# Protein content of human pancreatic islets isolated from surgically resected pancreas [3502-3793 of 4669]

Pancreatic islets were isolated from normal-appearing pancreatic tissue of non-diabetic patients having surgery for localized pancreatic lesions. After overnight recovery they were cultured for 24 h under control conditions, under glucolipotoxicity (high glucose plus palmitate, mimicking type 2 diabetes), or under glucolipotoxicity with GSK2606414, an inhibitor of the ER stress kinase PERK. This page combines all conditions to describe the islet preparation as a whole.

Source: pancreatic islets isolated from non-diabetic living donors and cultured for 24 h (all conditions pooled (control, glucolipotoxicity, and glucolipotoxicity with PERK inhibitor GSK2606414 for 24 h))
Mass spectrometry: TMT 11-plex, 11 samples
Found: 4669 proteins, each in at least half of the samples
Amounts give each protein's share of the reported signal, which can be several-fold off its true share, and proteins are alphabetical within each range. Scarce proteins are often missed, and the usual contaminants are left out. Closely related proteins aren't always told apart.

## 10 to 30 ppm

| gene | protein id | protein name |
| --- | --- | --- |
| AAAS | Q9NRG9 | Aladin |
| ADAM17 | P78536 | Disintegrin and metalloproteinase domain-containing protein 17 |
| AGAP1 | H7C211 | ArfGAP with GTPase domain, ankyrin repeat and PH domain 1 |
| AGFG1 | P52594 | Arf-GAP domain and FG repeat-containing protein 1 |
| AK6 | Q9Y3D8 | Adenylate kinase isoenzyme 6 |
| ALCAM | Q13740 | CD166 antigen |
| AMBP | P02760 | Protein AMBP |
| ANAPC1 | Q9H1A4 | Anaphase-promoting complex subunit 1 |
| ANAPC2 | Q9UJX6 | Anaphase-promoting complex subunit 2 |
| ANKS1A | A0A3B3ISP1 | Ankyrin repeat and sterile alpha motif domain containing 1A |
| APOD | C9JF17 | Apolipoprotein D |
| ARAP1 | Q96P48 | Arf-GAP with Rho-GAP domain, ANK repeat and PH domain-containing protein 1 |
| ARHGAP12 | Q8IWW6 | Rho GTPase-activating protein 12 |
| ARHGEF40 | Q8TER5 | Rho guanine nucleotide exchange factor 40 |
| ARMC10 | Q8N2F6 | Armadillo repeat-containing protein 10 |
| ASCC2 | Q9H1I8 | Activating signal cointegrator 1 complex subunit 2 |
| ATL1 | A0A804HLC1 | Atlastin GTPase 1 |
| ATP2B1 | P20020 | Plasma membrane calcium-transporting ATPase 1 |
| BAG3 | O95817 | BAG family molecular chaperone regulator 3 |
| BAZ2A | Q9UIF9 | Bromodomain adjacent to zinc finger domain protein 2A |
| BMS1 | Q14692 | Ribosome biogenesis protein BMS1 homolog |
| BOLA2B | A0A499FJE1 | BolA family member 2B |
| BST2 | Q10589 | Bone marrow stromal antigen 2 |
| C1QBP | Q07021 | Complement component 1 Q subcomponent-binding protein, mitochondrial |
| C7orf25 | Q9BPX7 | UPF0415 protein C7orf25 |
| CARD19 | Q96LW7 | Caspase recruitment domain-containing protein 19 |
| CCDC50 | Q8IVM0 | Coiled-coil domain-containing protein 50 |
| CD74 | P04233 | HLA class II histocompatibility antigen gamma chain |
| CDC23 | Q9UJX2 | Cell division cycle protein 23 homolog |
| CEBPZ | Q03701 | CCAAT/enhancer-binding protein zeta |
| CENPB | P07199 | Major centromere autoantigen B |
| CFAP20 | Q9Y6A4 | Cilia- and flagella-associated protein 20 |
| CHCHD6 | J3QTA6 | Coiled-coil-helix-coiled-coil-helix domain containing 6 |
| CHLSN | Q9BRJ6 | Protein cholesin |
| CHPF | Q8IZ52 | Chondroitin sulfate synthase 2 |
| CLASP2 | E7EW49 | Cytoplasmic linker associated protein 2 |
| CLDN4 | O14493 | Claudin-4 |
| COCH | A0A2U3TZE7 | Cochlin |
| COG7 | P83436 | Conserved oligomeric Golgi complex subunit 7 |
| COPS5 | Q92905 | COP9 signalosome complex subunit 5 |
| CPSF3 | Q9UKF6 | Cleavage and polyadenylation specificity factor subunit 3 |
| CXCL12 | P48061 | Stromal cell-derived factor 1 |
| CYP4F11 | Q9HBI6 | Cytochrome P450 4F11 |
| DCAF7 | P61962 | DDB1- and CUL4-associated factor 7 |
| DCTN5 | Q9BTE1 | Dynactin subunit 5 |
| DDX19A | Q9NUU7 | ATP-dependent RNA helicase DDX19A |
| DDX41 | Q9UJV9 | Probable ATP-dependent RNA helicase DDX41 |
| DDX52 | Q9Y2R4 | Probable ATP-dependent RNA helicase DDX52 |
| DENND10P1 | Q6NSW5 | Putative DENN domain-containing protein 10 B |
| DFFA | O00273 | DNA fragmentation factor subunit alpha |
| DHX57 | Q6P158 | Putative ATP-dependent RNA helicase DHX57 |
| DICER1 | Q9UPY3 | Endoribonuclease Dicer |
| DNAJC12 | Q9UKB3 | DnaJ homolog subfamily C member 12 |
| DNAJC16 | Q9Y2G8 | DnaJ homolog subfamily C member 16 |
| DOCK6 | K7ESB7 | Dedicator of cytokinesis 6 |
| DPH5 | Q9H2P9 | Diphthine methyl ester synthase |
| DR1 | Q01658 | Protein Dr1 |
| DTNB | O60941 | Dystrobrevin beta |
| DVL2 | O14641 | Segment polarity protein dishevelled homolog DVL-2 |
| DYSF | O75923 | Dysferlin |
| EDC3 | Q96F86 | Enhancer of mRNA-decapping protein 3 |
| EEF2K | O00418 | Eukaryotic elongation factor 2 kinase |
| EFR3A | A0A1B0GUZ7 | EFR3 homolog A |
| EIF2AK4 | Q9P2K8 | eIF-2-alpha kinase GCN2 |
| ELP2 | Q6IA86 | Elongator complex protein 2 |
| ELP3 | Q9H9T3 | Elongator complex protein 3 |
| ENY2 | Q9NPA8 | Transcription and mRNA export factor ENY2 |
| EPDR1 | Q9UM22 | Mammalian ependymin-related protein 1 |
| ERGIC2 | Q96RQ1 | Endoplasmic reticulum-Golgi intermediate compartment protein 2 |
| EVI5 | A0A804HIC4 | Ecotropic viral integration site 5 |
| EXOSC2 | A3KFL5 | Ribosomal RNA-processing protein 4 |
| F13A1 | P00488 | Coagulation factor XIII A chain |
| FAIM | Q9NVQ4 | Fas apoptotic inhibitory molecule 1 |
| FASTKD5 | Q7L8L6 | FAST kinase domain-containing protein 5, mitochondrial |
| FERMT1 | Q9BQL6 | Fermitin family homolog 1 |
| FHL2 | Q14192 | Four and a half LIM domains protein 2 |
| FHL3 | Q13643 | Four and a half LIM domains protein 3 |
| FIP1L1 | Q6UN15 | Pre-mRNA 3'-end-processing factor FIP1 |
| FRG1 | Q14331 | Protein FRG1 |
| FRYL | O94915 | Protein furry homolog-like |
| FTL | P02792 | Ferritin light chain |
| GABPA | Q06546 | GA-binding protein alpha chain |
| GDF15 | Q99988 | Growth/differentiation factor 15 |
| GEMIN4 | P57678 | Gem-associated protein 4 |
| GET4 | Q7L5D6 | Golgi to ER traffic protein 4 homolog |
| GLRX5 | Q86SX6 | Glutaredoxin-related protein 5, mitochondrial |
| GNAI1 | P63096 | Guanine nucleotide-binding protein G(i) subunit alpha-1 |
| GOLGA1 | Q92805 | Golgin subfamily A member 1 |
| GPR108 | Q9NPR9 | Protein GPR108 |
| GPT | P24298 | Alanine aminotransferase 1 |
| GRB14 | Q14449 | Growth factor receptor-bound protein 14 |
| GRK2 | P25098 | Beta-adrenergic receptor kinase 1 |
| GSTT2 | P0CG29 | Glutathione S-transferase theta-2 |
| GTF2B | Q00403 | Transcription initiation factor IIB |
| GTF2H3 | Q13889 | General transcription factor IIH subunit 3 |
| GTF3C1 | Q12789 | General transcription factor 3C polypeptide 1 |
| GUCY1A1 | Q02108 | Guanylate cyclase soluble subunit alpha-1 |
| HCCS | P53701 | Holocytochrome c-type synthase |
| HELZ2 | Q9BYK8 | 3'-5' exoribonuclease HELZ2 |
| HEXIM1 | O94992 | Protein HEXIM1 |
| HIRA | P54198 | Protein HIRA |
| HPS3 | Q969F9 | BLOC-2 complex member HPS3 |
| HSPB8 | Q9UJY1 | Heat shock protein beta-8 |
| IFRD1 | O00458 | Interferon-related developmental regulator 1 |
| IGFBP7 | Q16270 | Insulin-like growth factor-binding protein 7 |
| INPPL1 | O15357 | Phosphatidylinositol 3,4,5-trisphosphate 5-phosphatase 2 |
| INTS8 | Q75QN2 | Integrator complex subunit 8 |
| IREB2 | P48200 | Iron-responsive element-binding protein 2 |
| IRF2BP1 | Q8IU81 | Interferon regulatory factor 2-binding protein 1 |
| ITPKC | Q96DU7 | Inositol-trisphosphate 3-kinase C |
| IWS1 | Q96ST2 | Protein IWS1 homolog |
| KAT7 | O95251 | Histone acetyltransferase KAT7 |
| KDM1A | O60341 | Lysine-specific histone demethylase 1A |
| KDM3B | Q7LBC6 | Lysine-specific demethylase 3B |
| KIAA1143 | Q96AT1 | Uncharacterized protein KIAA1143 |
| KLHDC4 | Q8TBB5 | Kelch domain-containing protein 4 |
| KNOP1 | Q1ED39 | Lysine-rich nucleolar protein 1 |
| KPNA4 | O00629 | Importin subunit alpha-3 |
| LEO1 | Q8WVC0 | RNA polymerase-associated protein LEO1 |
| LGALS9 | O00182 | Galectin-9 |
| LPIN1 | Q14693 | Phosphatidate phosphatase LPIN1 |
| LRCH4 | O75427 | Leucine-rich repeat and calponin homology domain-containing protein 4 |
| LSM14A | Q8ND56 | Protein LSM14 homolog A |
| LYRM2 | Q9NU23 | LYR motif-containing protein 2 |
| MAPKAPK2 | P49137 | MAP kinase-activated protein kinase 2 |
| MARCKSL1 | P49006 | MARCKS-related protein |
| MARVELD2 | Q8N4S9 | MARVEL domain-containing protein 2 |
| MDK | E9PLM6 | Midkine |
| MED1 | Q15648 | Mediator of RNA polymerase II transcription subunit 1 |
| MED23 | Q5JWT2 | Mediator of RNA polymerase II transcription subunit 23 |
| MEN1 | A0A5F9ZHS3 | Menin |
| METTL16 | Q86W50 | RNA N(6)-adenosine-methyltransferase METTL16 |
| MFAP2 | P55001 | Microfibrillar-associated protein 2 |
| MGAT4A | Q9UM21 | Alpha-1,3-mannosyl-glycoprotein 4-beta-N-acetylglucosaminyltransferase A |
| MGMT | B4DEE8 | Methylated-DNA--protein-cysteine methyltransferase |
| MINPP1 | Q9UNW1 | Multiple inositol polyphosphate phosphatase 1 |
| MOB2 | Q70IA6 | MOB kinase activator 2 |
| MRPL12 | P52815 | Large ribosomal subunit protein bL12m |
| MRPL2 | Q5T653 | Large ribosomal subunit protein uL2m |
| MRPL48 | Q96GC5 | Large ribosomal subunit protein mL48 |
| MRPS6 | P82932 | Small ribosomal subunit protein bS6m |
| MRPS7 | J3QLS3 | Mitochondrial ribosomal protein S7 |
| MTG1 | Q9BT17 | Mitochondrial ribosome-associated GTPase 1 |
| MTM1 | A0A8I5KZ76 | Phosphatidylinositol-3,5-bisphosphate 3-phosphatase |
| MTPAP | Q9NVV4 | Poly(A) RNA polymerase, mitochondrial |
| MTX1 | Q13505 | Metaxin-1 |
| MXRA5 | Q9NR99 | Matrix-remodeling-associated protein 5 |
| NCK1 | P16333 | SH2/SH3 adapter protein NCK1 |
| NCOR1 | O75376 | Nuclear receptor corepressor 1 |
| NDUFA8 | P51970 | NADH dehydrogenase [ubiquinone] 1 alpha subcomplex subunit 8 |
| NECTIN4 | Q96NY8 | Nectin-4 |
| NEXN | Q0ZGT2 | Nexilin |
| NIFK | Q9BYG3 | MKI67 FHA domain-interacting nucleolar phosphoprotein |
| NLRP2 | A0A0G2JPQ2 | NACHT, LRR and PYD domains-containing protein 2 |
| NMD3 | C9JA08 | 60S ribosomal export protein NMD3 |
| NMI | Q13287 | N-myc-interactor |
| NOP9 | Q86U38 | Nucleolar protein 9 |
| NRM | H0Y6T6 | Nurim |
| NSUN4 | Q96CB9 | 5-cytosine rRNA methyltransferase NSUN4 |
| NSUN5 | Q96P11 | 28S rRNA (cytosine-C(5))-methyltransferase |
| NUDCD2 | Q8WVJ2 | NudC domain-containing protein 2 |
| OAF | Q86UD1 | Out at first protein homolog |
| OGDHL | Q9ULD0 | 2-oxoglutarate dehydrogenase-like, mitochondrial |
| OPTN | Q96CV9 | Optineurin |
| OSBPL8 | Q9BZF1 | Oxysterol-binding protein-related protein 8 |
| OSGEP | Q9NPF4 | tRNA N6-adenosine threonylcarbamoyltransferase |
| OSTF1 | Q92882 | Osteoclast-stimulating factor 1 |
| PAK1 | Q13153 | Serine/threonine-protein kinase PAK 1 |
| PALMD | Q9NP74 | Palmdelphin |
| PARD3 | Q8TEW0 | Partitioning defective 3 homolog |
| PATJ | A0A2R8Y549 | PATJ crumbs cell polarity complex component |
| PCBD2 | Q9H0N5 | Pterin-4-alpha-carbinolamine dehydratase 2 |
| PCID2 | Q5JVF3 | PCI domain-containing protein 2 |
| PCTP | Q9UKL6 | Phosphatidylcholine transfer protein |
| PDF | Q9HBH1 | Peptide deformylase, mitochondrial |
| PEX11B | O96011 | Peroxisomal membrane protein 11B |
| PEX5 | B4E0T2 | Peroxisomal biogenesis factor 5 |
| PFDN4 | Q9NQP4 | Prefoldin subunit 4 |
| PGK2 | P07205 | Phosphoglycerate kinase 2 |
| PGP | A6NDG6 | Glycerol-3-phosphate phosphatase |
| PHKB | Q93100 | Phosphorylase b kinase regulatory subunit beta |
| PHLDB2 | Q86SQ0 | Pleckstrin homology-like domain family B member 2 |
| PHYH | O14832 | Phytanoyl-CoA dioxygenase, peroxisomal |
| PLD3 | A0A8V8TRD4 | Phospholipase D family member 3 |
| PLEKHF1 | Q96S99 | Pleckstrin homology domain-containing family F member 1 |
| PLPP2 | O43688 | Phospholipid phosphatase 2 |
| PLPP3 | O14495 | Phospholipid phosphatase 3 |
| PLXNB1 | O43157 | Plexin-B1 |
| PPIP5K2 | A0A087WZV0 | Inositol hexakisphosphate and diphosphoinositol-pentakisphosphate kinase |
| PPP2R2D | Q66LE6 | Serine/threonine-protein phosphatase 2A 55 kDa regulatory subunit B delta isoform |
| PPP3CC | P48454 | Serine/threonine-protein phosphatase 2B catalytic subunit gamma isoform |
| PPP4R3A | Q6IN85 | Serine/threonine-protein phosphatase 4 regulatory subunit 3A |
| PPWD1 | Q96BP3 | Peptidylprolyl isomerase domain and WD repeat-containing protein 1 |
| PRELP | P51888 | Prolargin |
| PRKAG1 | P54619 | 5'-AMP-activated protein kinase subunit gamma-1 |
| PRPF38A | Q8NAV1 | Pre-mRNA-splicing factor 38A |
| PTEN | A0A8I5KSF9 | Phosphatase and tensin homolog |
| PTPN2 | P17706 | Tyrosine-protein phosphatase non-receptor type 2 |
| PTPRK | E9PGC5 | protein-tyrosine-phosphatase |
| PYCARD | Q9ULZ3 | Apoptosis-associated speck-like protein containing a CARD |
| RABGEF1 | E9PFK9 | RAB guanine nucleotide exchange factor 1 |
| RAD1 | O60671 | Cell cycle checkpoint protein RAD1 |
| RAP2C | Q9Y3L5 | Ras-related protein Rap-2c |
| RASA2 | Q15283 | Ras GTPase-activating protein 2 |
| RB1 | P06400 | Retinoblastoma-associated protein |
| RCN2 | Q14257 | Reticulocalbin-2 |
| RFC2 | P35250 | Replication factor C subunit 2 |
| RHOB | P62745 | Rho-related GTP-binding protein RhoB |
| RIPOR1 | A0A0A0MTL6 | RHO family interacting cell polarization regulator 1 |
| RNF2 | Q99496 | E3 ubiquitin-protein ligase RING2 |
| RNF31 | Q96EP0 | E3 ubiquitin-protein ligase RNF31 |
| RPE | Q96AT9 | Ribulose-phosphate 3-epimerase |
| RPH3AL | Q9UNE2 | Rab effector Noc2 |
| RPS27 | P42677 | Small ribosomal subunit protein eS27 |
| RRP9 | O43818 | U3 small nucleolar RNA-interacting protein 2 |
| SCAMP3 | O14828 | Secretory carrier-associated membrane protein 3 |
| SDC4 | P31431 | Syndecan-4 |
| SERPINB8 | P50452 | Serpin B8 |
| SETD3 | Q86TU7 | Actin-histidine N-methyltransferase |
| SFXN4 | Q6P4A7 | Sideroflexin-4 |
| SGSH | P51688 | N-sulphoglucosamine sulphohydrolase |
| SH3TC1 | Q8TE82 | SH3 domain and tetratricopeptide repeat-containing protein 1 |
| SIGIRR | C9JFX4 | Single Ig and TIR domain containing |
| SIRT2 | Q8IXJ6 | NAD-dependent protein deacetylase sirtuin-2 |
| SLC25A19 | Q9HC21 | Mitochondrial thiamine pyrophosphate carrier |
| SLC27A1 | Q6PCB7 | Long-chain fatty acid transport protein 1 |
| SLC27A2 | O14975 | Long-chain fatty acid transport protein 2 |
| SLC2A1 | P11166 | Solute carrier family 2, facilitated glucose transporter member 1 |
| SLC7A11 | Q9UPY5 | Cystine/glutamate transporter |
| SNRPE | P62304 | Small nuclear ribonucleoprotein E |
| SNX24 | Q9Y343 | Sorting nexin-24 |
| SOWAHC | Q53LP3 | Ankyrin repeat domain-containing protein SOWAHC |
| SPCS1 | A0A5F9YFS9 | Signal peptidase complex subunit 1 |
| SRP19 | P09132 | Signal recognition particle 19 kDa protein |
| SRRM2 | Q9UQ35 | Serine/arginine repetitive matrix protein 2 |
| STAG2 | Q8N3U4 | Cohesin subunit SA-2 |
| STAM2 | O75886 | Signal transducing adapter molecule 2 |
| STAMBP | O95630 | STAM-binding protein |
| STRBP | Q96SI9 | Spermatid perinuclear RNA-binding protein |
| STS | P08842 | Steryl-sulfatase |
| STX16-NPEPL1 | H3BU86 | STX16-NPEPL1 readthrough (NMD candidate) |
| STX17 | P56962 | Syntaxin-17 |
| STX8 | Q9UNK0 | Syntaxin-8 |
| STXBP1 | P61764 | Syntaxin-binding protein 1 |
| STXBP6 | Q8NFX7 | Syntaxin-binding protein 6 |
| SURF1 | Q15526 | Surfeit locus protein 1 |
| SURF6 | O75683 | Surfeit locus protein 6 |
| TANGO2 | Q6ICL3 | Transport and Golgi organization protein 2 homolog |
| TAOK3 | Q9H2K8 | Serine/threonine-protein kinase TAO3 |
| TBC1D5 | Q92609 | TBC1 domain family member 5 |
| TBCEL-TECTA | A0A2R8YFB7 | TBCEL-TECTA readthrough |
| TFB2M | Q9H5Q4 | Dimethyladenosine transferase 2, mitochondrial |
| THADA | Q6YHU6 | tRNA (32-2'-O)-methyltransferase regulator THADA |
| THAP12 | O43422 | 52 kDa repressor of the inhibitor of the protein kinase |
| TIMM17B | V9GYS0 | Translocase of inner mitochondrial membrane 17B |
| TK2 | H3BP77 | Thymidine kinase 2 |
| TM7SF2 | O76062 | Delta(14)-sterol reductase TM7SF2 |
| TMEM160 | Q9NX00 | Transmembrane protein 160 |
| TMOD2 | Q9NZR1 | Tropomodulin-2 |
| TMTC3 | Q6ZXV5 | Protein O-mannosyl-transferase TMTC3 |
| TRAPPC2L | H3BP13 | Trafficking protein particle complex subunit 2-like protein |
| TRIM21 | P19474 | E3 ubiquitin-protein ligase TRIM21 |
| TRIM26 | Q12899 | Tripartite motif-containing protein 26 |
| TRIQK | Q629K1 | Triple QxxK/R motif-containing protein |
| TRIR | Q9BQ61 | Telomerase RNA component interacting RNase |
| TRMT1L | Q7Z2T5 | tRNA (guanine(27)-N(2))-dimethyltransferase |
| TSC2 | P49815 | Tuberin |
| TSPAN14 | Q8NG11 | Tetraspanin-14 |
| TTC17 | Q96AE7 | Tetratricopeptide repeat protein 17 |
| TTC7B | Q86TV6 | Tetratricopeptide repeat protein 7B |
| TTYH3 | Q9C0H2 | Protein tweety homolog 3 |
| TUT7 | Q5VYS8 | Terminal uridylyltransferase 7 |
| TXNDC9 | O14530 | Thioredoxin domain-containing protein 9 |
| TXNL4A | P83876 | Thioredoxin-like protein 4A |
| UBR1 | Q8IWV7 | E3 ubiquitin-protein ligase UBR1 |
| UBR7 | Q8N806 | Putative E3 ubiquitin-protein ligase UBR7 |
| UPRT | Q96BW1 | Uracil phosphoribosyltransferase homolog |
| USP15 | Q9Y4E8 | Ubiquitin carboxyl-terminal hydrolase 15 |
| UTP25 | Q68CQ4 | U3 small nucleolar RNA-associated protein 25 homolog |
| VTI1B | Q9UEU0 | Vesicle transport through interaction with t-SNAREs homolog 1B |
| VWA5A | O00534 | von Willebrand factor A domain-containing protein 5A |
| WDR19 | Q8NEZ3 | WD repeat-containing protein 19 |
| WDR75 | Q8IWA0 | WD repeat-containing protein 75 |
| WFS1 | A0A669KAX3 | Wolframin ER transmembrane glycoprotein |
| XPOT | O43592 | Exportin-T |
| YIPF3 | E7EQR8 | Yip1 domain family member 3 |
| YTHDC2 | Q9H6S0 | 3'-5' RNA helicase YTHDC2 |
| ZFAND6 | Q6FIF0 | AN1-type zinc finger protein 6 |
| ZFP91 | Q96JP5 | E3 ubiquitin-protein ligase ZFP91 |
| ZFYVE1 | G3V5N8 | Zinc finger FYVE-type containing 1 |
| ZFYVE16 | Q7Z3T8 | Zinc finger FYVE domain-containing protein 16 |
| ZZEF1 | O43149 | Zinc finger ZZ-type and EF-hand domain-containing protein 1 |